**Valylthreonine**

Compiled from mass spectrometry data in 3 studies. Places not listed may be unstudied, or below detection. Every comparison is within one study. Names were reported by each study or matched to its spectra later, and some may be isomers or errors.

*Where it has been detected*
• blood serum (Homo sapiens) | 1 study
• red blood cells (Homo sapiens) | 1 study
• fruit (Phoenix dactylifera) | 1 study